Homo sapiens CKAP2, Cytoskeleton-associated protein 2 [Q8WWK9] (entries 1 to 283 of 566)

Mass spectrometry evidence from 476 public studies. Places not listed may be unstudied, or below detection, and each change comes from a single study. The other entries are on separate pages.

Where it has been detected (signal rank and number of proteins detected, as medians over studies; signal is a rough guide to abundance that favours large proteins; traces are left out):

  NCI-H292 cells | rank 120 of 6000 (1 study)
  skull bone marrow | rank 300 of 4300 (1 study)
  embryoid bodies | rank 570 of 7200 (1 study)
  HLE-B3 cells | rank 600 of 4600 (1 study)
  HFFF2 cells (Homo sapiens with Human betaherpesvirus 5) | rank 810 of 6800 (1 study)
  Flp-In T-REx 293 cells | rank 970 of 8300 (1 study)
  skull | rank 780 of 5100 (1 study)
  KBM-7 cells | rank 990 of 7500 (1 study)
  pelvis bone marrow | rank 870 of 5500 (1 study)
  LM2 cells | rank 1000 of 7400 (1 study)
  OCI-Ly1 cells | rank 1300 of 7900 (1 study)
  SEM cells | rank 1400 of 8100 (1 study)
  K029A cells | rank 1200 of 6600 (1 study)
  RC-K8 cells | rank 1400 of 7800 (1 study)
  SNU-C5 cells (Homo sapiens with Escherichia coli) | rank 1500 of 9100 (1 study)
  ovarian clear cell carcinoma cells | rank 1300 of 6100 (1 study)
  SNU-C5 cells | rank 1500 of 8000 (1 study)
  pelvis | rank 1200 of 5400 (1 study)
  PNT1A cells | rank 1300 of 5300 (1 study)
  pancreatic duct-like organoids | rank 1100 of 3900 (1 study)
  LNCaP-abl cells | rank 830 of 1900 (1 study)
  podocytes | rank 1000 of 2700 (2 studies, 880 to 1100)
  OCI cells | rank 1100 of 2900 (1 study)
  vertebra | rank 1500 of 5700 (1 study)
  BT-20 cells | rank 1900 of 8100 (1 study)
  testis | rank 1600 of 5700 (1 study)
  fibroblasts (Homo sapiens with Human betaherpesvirus 5) | rank 1800 of 6900 (1 study)
  JJN-3 cells | rank 2000 of 8400 (1 study)
  AMO-1 cells | rank 1400 of 3900 (2 studies, 1200 to 1500)
  T-ALL cells | rank 1900 of 7500 (1 study)
  293T cells (Homo sapiens with Severe acute respiratory syndrome coronavirus 2) | rank 2000 of 7600 (1 study)
  BT-549 cells | rank 2000 of 7200 (2 studies, 1800 to 2100)
  fibroblasts (Homo sapiens with human cytomegalovirus) | rank 1900 of 6600 (1 study)
  ML-2 cells | rank 1800 of 5800 (1 study)
  trophectoderm-like cells | rank 2200 of 8600 (1 study)
  HFFF-TERT fibroblasts (Homo sapiens with Human betaherpesvirus 5) | rank 2000 of 7000 (2 studies, 1200 to 2800)
  D283 Med cells | rank 2400 of 9600 (1 study)
  NCI-H660 cells | rank 2400 of 9500 (1 study)
  OVCAR-8 cells | rank 2000 of 6300 (2 studies, 480 to 3400)
  PL-21 cells | rank 1900 of 5700 (1 study)
  NCI-H929 cells | rank 2300 of 8500 (1 study)
  T-REx-293 cells | rank 2100 of 7100 (2 studies, 1800 to 2400)
  HEK293T cells | rank 1900 of 5800 (35 studies, middle half 1500 to 2700)
  QBI-293 cells | rank 2100 of 7000 (1 study)
  KM12L4a cells | rank 2000 of 5600 (1 study)
  HEK293 cells | rank 2200 of 6800 (37 studies, middle half 1800 to 2700)
  RKO cells | rank 2200 of 6500 (6 studies, 1400 to 3900)
  CHME3 cells | rank 1700 of 3800 (1 study)
  HaCaT cells (Homo sapiens with Human alphaherpesvirus 1) | rank 2100 of 5800 (1 study)
  MO3.13 cells | rank 1500 of 3200 (1 study)
  A549-ACE2 cells (Homo sapiens with Severe acute respiratory syndrome coronavirus 2) | rank 2100 of 5700 (2 studies, 1800 to 2400)
  vertebra bone marrow | rank 2000 of 5400 (1 study)
  AC16 cells (Homo sapiens with Severe acute respiratory syndrome coronavirus 2) | rank 1800 of 4400 (1 study)
  U1 cells (Homo sapiens with Human immunodeficiency virus 1) | rank 2200 of 6400 (1 study)
  cancer cell lines | rank 2300 of 6900 (2 studies, 1600 to 3100)
  A549-ACE2 cells | rank 2100 of 5700 (2 studies, 2000 to 2300)
  1BR3-hTERT cells | rank 2400 of 7400 (1 study)
  U937 cells | rank 2200 of 5800 (5 studies, 1000 to 2900)
  OPM-2 cells | rank 2500 of 8100 (1 study)
  iPSC-derived neurons | rank 2300 of 6300 (2 studies, 1400 to 3100)
  293T cells | rank 2100 of 5400 (2 studies)
  MAST109 cells | rank 2700 of 8700 (1 study)
  MOLT-4 cells | rank 2100 of 5600 (2 studies, 2100 to 2200)
  TIG-3 cells | rank 2300 of 6700 (1 study)
  BeWo b30 cells | rank 1800 of 4000 (1 study)
  neural stem cells | rank 2700 of 8400 (2 studies, 1700 to 3600)
  hCMEC/D3 cells | rank 2200 of 5500 (2 studies, 1700 to 2600)
  HFE145 cells | rank 1400 of 2400 (1 study)
  A1847 cells | rank 1900 of 4400 (1 study)
  Ishikawa cells | rank 2200 of 5400 (2 studies)
  1321N1 cells | rank 3100 of 11000 (1 study)
  glioma stem cells | rank 2500 of 7000 (3 studies, 2400 to 2700)
  NB4 cells | rank 2300 of 6000 (1 study)
  KG-1 cells | rank 2400 of 6000 (1 study)
  MOLM-13 cells | rank 2700 of 7600 (2 studies, 2500 to 2800)
  A375 cells | rank 2700 of 8000 (3 studies, 2300 to 3600)
  LP-1 cells | rank 2800 of 8100 (1 study)
  UM-UC-3 cells | rank 2200 of 5200 (1 study)
  UT-7 cells | rank 2400 of 5900 (1 study)
  SaOS-2 cells | rank 2600 of 7000 (1 study)
  RS4;11 cells | rank 2400 of 5800 (1 study)
  iPSC-derived astrocytes (Homo sapiens with JC polyomavirus) | rank 2700 of 7600 (1 study)
  RPTEC/TERT1 cells | rank 2000 of 4000 (1 study)
  KMS-34 cells | rank 2200 of 4700 (1 study)
  HSMM-C3 cells | rank 2100 of 4100 (1 study)
  451Lu cells | rank 2000 of 4000 (1 study)
  Huh7 xenograft tumor (Homo sapiens with Mus musculus) | rank 2200 of 4400 (1 study)
  osteosarcoma cells | rank 2800 of 7100 (1 study)
  naive pluripotent stem cells | rank 2100 of 4300 (1 study)
  C-28/I2 cells | rank 2000 of 3800 (1 study)
  MM6 cells | rank 2500 of 5900 (1 study)
  LX-2 cells | rank 2800 of 7300 (2 studies, 1500 to 4200)
  HL-60 cells | rank 2500 of 5700 (3 studies, 2300 to 2800)
  Huh7 cells (Homo sapiens with Severe acute respiratory syndrome coronavirus 2) | rank 2900 of 7600 (1 study)
  neutrophils | rank 1700 of 2500 (1 study)
  giant cell tumor of bone cells | rank 2800 of 7000 (1 study)
  BLM cells | rank 2900 of 7700 (1 study)
  urothelial cells (Homo sapiens with BK polyomavirus) | rank 2900 of 7500 (1 study)
  SET-2 cells | rank 2600 of 5900 (1 study)
  HAP1 cells | rank 2900 of 7100 (9 studies, middle half 1800 to 3900)
  urothelial cells | rank 2900 of 7500 (1 study)
  neural progenitor cells | rank 2900 of 7500 (2 studies, 1600 to 4300)
  MM.1S cells | rank 2600 of 5600 (6 studies, 910 to 3600)
  HaCaT cells | rank 3100 of 8400 (3 studies, 2000 to 4300)
  NCI-H1568 cells | rank 2900 of 7200 (1 study)
  SW480 cells | rank 3000 of 7400 (6 studies, 1600 to 4100)
  SNU-423 cells | rank 2800 of 6600 (1 study)
  iPSC-derived cardiomyocytes | rank 3200 of 8600 (2 studies, 2000 to 4400)
  MDA-MB-231 cells | rank 2800 of 6400 (15 studies, middle half 2300 to 3100)
  OCI-AML5 cells | rank 2700 of 5900 (1 study)
  fibroblasts (Homo sapiens with Murine respirovirus) | rank 3000 of 7300 (1 study)
  HMC3 cells | rank 3100 of 8100 (2 studies, 2700 to 3600)
  KM12 cells | rank 2600 of 5500 (2 studies, 1500 to 3700)
  Mono-Mac-6 cells | rank 2700 of 6000 (1 study)
  BEAS-2B cells | rank 2500 of 5200 (2 studies, 1800 to 3300)
  SKOV3-IP1 cells | rank 2800 of 6300 (1 study)
  PeTa cells | rank 2100 of 3700 (1 study)
  KCNR cells | rank 3300 of 8700 (1 study)
  PLB-985 cells | rank 2700 of 5900 (1 study)
  22Rv1 cells | rank 2500 of 5100 (4 studies, 650 to 3900)
  fibroblasts | rank 3100 of 7300 (3 studies, 2700 to 4400)
  SK-N-BE(2) cells | rank 2800 of 6000 (1 study)
  SKM-1 cells | rank 2800 of 6000 (1 study)
  KG-1a cells | rank 2800 of 6000 (1 study)
  T47D cells | rank 3000 of 6900 (1 study)
  BE(2)-C cells | rank 2700 of 5400 (2 studies, 2100 to 3300)
  PEER cells | rank 2200 of 3400 (1 study)
  embryonic stem cells | rank 3200 of 7200 (5 studies, 2200 to 3400)
  SK-OV-3 cells | rank 2400 of 3900 (1 study)
  SW620 cells | rank 3200 of 7300 (2 studies, 3100 to 3300)
  cultured cancer cells | rank 3500 of 8300 (1 study)
  CD4+ T cells | rank 3300 of 7700 (2 studies, 2200 to 4500)
  HK-2 cells (Homo sapiens with Severe acute respiratory syndrome coronavirus 2) | rank 2500 of 4300 (1 study)
  SD-1 cells | rank 2900 of 5700 (1 study)
  MEG-01 cells | rank 3300 of 7400 (1 study)
  SH-SY5Y cells | rank 3500 of 8400 (9 studies, middle half 3000 to 3900)
  Merkel cell carcinoma xenograft tumor (Homo sapiens with Mus musculus) | rank 3900 of 11000 (1 study)
  HUVEC-CS cells | rank 3000 of 5900 (1 study)
  WaGa cells (Homo sapiens with Merkel cell polyomavirus) | rank 2500 of 4200 (1 study)
  renal proximal tubular epithelial cells (Homo sapiens with BK polyomavirus) | rank 3300 of 7500 (1 study)
  induced pluripotent stem cells | rank 3400 of 7800 (12 studies, middle half 3000 to 3800)
  SK-MEL-147 cells | rank 3400 of 8000 (1 study)
  stem cell-derived cerebral organoids | rank 2900 of 5600 (1 study)
  THP-1 cells | rank 3000 of 6000 (8 studies, middle half 1900 to 3500)
  EOL-1 cells | rank 3000 of 5900 (1 study)
  HMEC-1 cells | rank 2300 of 3300 (1 study)
  Mast97 cells | rank 3700 of 8700 (1 study)
  OCI-AML2 cells | rank 3100 of 6100 (1 study)
  HPB-ALL cells | rank 2200 of 3200 (1 study)
  HEL92.1.7 cells | rank 3000 of 5800 (1 study)
  MDA-MB-231-LM2 cells | rank 3000 of 5600 (1 study)
  foreskin fibroblasts | rank 3400 of 7200 (1 study)
  MEL202 R625G-DEG cells | rank 3600 of 7900 (1 study)
  Calu-3 cells (Homo sapiens with Severe acute respiratory syndrome coronavirus 2) | rank 3500 of 7400 (2 studies, 2700 to 4200)
  LUHMES cells | rank 2800 of 4700 (2 studies, 2100 to 3400)
  SIG-M5 cells | rank 3100 of 5800 (1 study)
  LPS141 cells | rank 3700 of 8200 (1 study)
  SU.86.86 cells | rank 3600 of 7900 (1 study)
  H1299 cells | rank 3500 of 7500 (2 studies, 2700 to 4400)
  HFFF-TERT fibroblasts (Homo sapiens with Vaccinia virus) | rank 3400 of 6900 (2 studies, 3100 to 3700)
  2-cell embryo | rank 3200 of 6100 (1 study)
  K562 cells | rank 3400 of 7000 (12 studies, middle half 2300 to 3600)
  RPMI-8226 cells | rank 3200 of 6200 (2 studies, 2700 to 3700)
  A673 cells | rank 3200 of 5900 (2 studies, 3000 to 3300)
  HEK293 Flp-In cells | rank 3800 of 8400 (1 study)
  Jurkat cells | rank 3400 of 6700 (12 studies, middle half 2900 to 4100)
  OECM-1 cells | rank 3400 of 6700 (1 study)
  MIA PaCa-2 cells | rank 3300 of 6100 (5 studies, 1300 to 4700)
  luminal progenitor cells | rank 3200 of 5800 (1 study)
  SK-N-BE(2) cells (Homo sapiens with Human alphaherpesvirus 3) | rank 3200 of 5600 (1 study)
  hTERT RPE-1 cells | rank 3700 of 7800 (2 studies, 3600 to 3900)
  ERα-CALUX cells | rank 2900 of 4700 (1 study)
  Huh7 cells (Homo sapiens with MERS coronavirus) | rank 3500 of 6900 (1 study)
  Caco-2 cells | rank 3600 of 7100 (2 studies, 2900 to 4300)
  A549 cells | rank 3600 of 7200 (11 studies, middle half 3100 to 4900)
  HCT116 cells | rank 3500 of 6700 (14 studies, middle half 3100 to 3600)
  U2OS cells | rank 3700 of 7500 (8 studies, middle half 3100 to 4100)
  tumor pericytes | rank 3200 of 5600 (1 study)
  OV231 cells | rank 3700 of 7200 (1 study)
  A549 cells (Homo sapiens with Simian adenovirus Y25 with Severe acute respiratory syndrome coronavirus 2) | rank 3500 of 6400 (1 study)
  NCI-H23 cells | rank 3400 of 6100 (2 studies, 2200 to 4500)
  bladder cancer cell lines | rank 3000 of 4900 (1 study)
  Kasumi-1 cells | rank 3400 of 5900 (1 study)
  KYSE-270 cells | rank 4000 of 8300 (1 study)
  KM12SM cells | rank 3600 of 6700 (1 study)
  Flp-In 293 cells | rank 3800 of 7700 (1 study)
  MDA-MB-468 cells | rank 4100 of 8800 (2 studies, 3400 to 4800)
  SCC13 cells | rank 2900 of 4400 (1 study)
  DLD-1 cells | rank 4200 of 8900 (3 studies, 3500 to 4600)
  JeKo-1 cells | rank 3300 of 5500 (1 study)
  HD-MB03 cells | rank 2900 of 4300 (2 studies, 2500 to 3400)
  iPSC-derived cardiomyocyte differentiation culture | rank 2900 of 4400 (1 study)
  glioblastoma cells | rank 4200 of 8700 (2 studies, 2200 to 6200)
  prostate cancer cells | rank 4400 of 9600 (1 study)
  PANC-1 cells | rank 3900 of 7200 (4 studies, 2900 to 4300)
  SW1990 cells | rank 3800 of 7000 (1 study)
  LS1034 cells | rank 4100 of 7900 (1 study)
  Ramos cells | rank 3700 of 6600 (1 study)
  BJ-5ta cells | rank 3700 of 6400 (1 study)
  MD55A3 cells | rank 4000 of 7700 (1 study)
  COR-L24 cells | rank 4300 of 8500 (1 study)
  HEL cells | rank 3400 of 5500 (1 study)
  lymphoma cell lines | rank 4400 of 9100 (1 study)
  HFFF-TERT fibroblasts (Homo sapiens with human cytomegalovirus) | rank 4000 of 7300 (1 study)
  LS180 cells | rank 4900 of 11000 (1 study)
  ME-1 cells | rank 3500 of 5800 (1 study)
  NB1 cells | rank 4300 of 8300 (2 studies, 4200 to 4400)
  HT-29 cells | rank 4300 of 8300 (4 studies, 2400 to 4800)
  EGI-1 cells | rank 3600 of 5800 (1 study)
  HT-1080 cells | rank 4400 of 8500 (2 studies, 4100 to 4700)
  GP2d cells | rank 3700 of 6200 (1 study)
  osteoblasts | rank 4000 of 7100 (1 study)
  renal proximal tubular epithelial cells | rank 4200 of 7500 (1 study)
  mesenchymal stem cells | rank 4000 of 6800 (1 study)
  SK-MEL-28 cells | rank 5000 of 11000 (1 study)
  MCF7 cells | rank 4300 of 7800 (9 studies, middle half 3700 to 5400)
  AC16 cells | rank 3900 of 6500 (2 studies, 3500 to 4300)
  cerebral organoids | rank 3800 of 6100 (2 studies, 2500 to 5100)
  LNCaP cells | rank 4600 of 8800 (1 study)
  Ewing sarcoma xenograft tumors (Homo sapiens with Mus musculus) | rank 3700 of 5600 (1 study)
  OVCAR-3 cells | rank 4600 of 8700 (2 studies, 3400 to 5700)
  umbilical vein endothelial cells | rank 4000 of 6700 (1 study)
  Hs 578T cells | rank 3700 of 5500 (1 study)
  Calu-3 cells | rank 4200 of 7400 (1 study)
  SW1463 cells | rank 4600 of 8600 (1 study)
  Caco-2 cells (Homo sapiens with Severe acute respiratory syndrome coronavirus 2) | rank 4300 of 7400 (1 study)
  Huh7 cells | rank 4400 of 7900 (6 studies, 2900 to 5100)
  iPSC-derived cardiac cells | rank 4100 of 6800 (1 study)
  WM239A cells | rank 4200 of 7200 (1 study)
  PC-3 cells | rank 4400 of 7500 (3 studies, 3500 to 5700)
  NCI-H1975 cells | rank 4500 of 7900 (1 study)
  bone marrow mesenchymal stem cells | rank 4300 of 7100 (1 study)
  SK-MEL-2 cells | rank 4200 of 6600 (1 study)
  PEO1 cells | rank 4100 of 6300 (1 study)
  DAOY cells | rank 4300 of 7000 (1 study)
  cultured breast cell line | rank 4300 of 6900 (1 study)
  induced neurons | rank 4700 of 8100 (2 studies, 3700 to 5600)
  TT cells | rank 4700 of 8100 (1 study)
  MCF10A cells | rank 4800 of 8400 (2 studies, 4700 to 4800)
  DU145 cells | rank 4100 of 6200 (2 studies)
  HepG2 cells | rank 4700 of 8200 (4 studies, 3800 to 5400)
  NCI-H2030 cells | rank 4200 of 6200 (1 study)
  MelJuSo cells | rank 4300 of 6700 (1 study)
  A-498 cells | rank 4600 of 7400 (1 study)
  GAMG cells | rank 4500 of 7400 (1 study)
  germinal vesicle oocytes | rank 4100 of 6000 (1 study)
  SUM159PT cells | rank 4500 of 7200 (1 study)
  LS174T cells | rank 4100 of 6000 (1 study)
  H460 cells | rank 4300 of 6500 (1 study)
  OCI-AML3 cells | rank 4200 of 6000 (1 study)
  OV81.2 cells | rank 4600 of 7200 (1 study)
  colon cancer cells | rank 4200 of 6100 (1 study)
  colorectal cancer organoids | rank 4300 of 6200 (1 study)
  gastric cancer cell lines | rank 4700 of 7500 (1 study)
  KM12C cells | rank 4500 of 6800 (1 study)
  Hep3B2.1-7 cells | rank 4500 of 6600 (1 study)
  MFM223 and MDA-MB-231 cells | rank 4600 of 6900 (1 study)
  cancer-associated fibroblasts | rank 4500 of 6400 (1 study)
  A431 cells | rank 5000 of 7900 (1 study)
  medulloblastoma | rank 5200 of 8200 (1 study)
  medulloblastoma tumor | rank 5200 of 8300 (1 study)
  A549 cells (Homo sapiens with Influenza A virus) | rank 5300 of 8600 (1 study)
  U-87 MG cells | rank 5100 of 7400 (1 study)
  ovarian tumor | rank 5100 of 7300 (1 study)
  H441 cells | rank 5300 of 7700 (2 studies, 5200 to 5400)
  ARPE-19 cells | rank 5600 of 8300 (1 study)
  PSN1 cells | rank 5900 of 8900 (1 study)

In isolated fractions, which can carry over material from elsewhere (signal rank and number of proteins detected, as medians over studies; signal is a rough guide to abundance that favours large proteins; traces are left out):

  HEK293 cells, chromatin | rank 450 of 4500 (1 study)
  HEK293 cells, nucleoplasm | rank 570 of 3400 (1 study)
  fibroblasts, organelles (Homo sapiens with Murine respirovirus) | rank 830 of 6700 (1 study)
  RPE1 cells, chromatin | rank 780 of 4600 (1 study)
  fibroblasts, organelles | rank 1000 of 6700 (1 study)
  Huh7 cells, nucleus | rank 840 of 4200 (1 study)
  U2OS cells, chromatin | rank 780 of 3100 (1 study)
  KBM-7 cells, chromatin | rank 810 of 3200 (1 study)
  HEK293 cells, Sarkosyl-soluble fraction | rank 850 of 3300 (1 study)
  Huh7 cells, cytoplasm | rank 1300 of 5700 (1 study)
  fibroblasts, nucleus (Homo sapiens with Murine respirovirus) | rank 1600 of 6600 (1 study)
  fibroblasts, nucleus | rank 1700 of 6600 (1 study)

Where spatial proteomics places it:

  nucleus (UniProt gives cytoplasm and cytoskeleton) | U2OS cells, NCI-H2009 cells, THP-1 cells
  nucleus, including speckles (UniProt gives cytoplasm and cytoskeleton) | HCC827 cells, NCI-H322 cells
  chromatin (UniProt gives cytoplasm and cytoskeleton) | U2OS cells, THP-1 cells

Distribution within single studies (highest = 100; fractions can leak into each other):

  haematopoietic and lymphoid cancer cell lines 100, bone cancer cell lines 76, urinary tract cancer cells 68, breast cancer cell lines 63, down to pleura cancer cell lines 21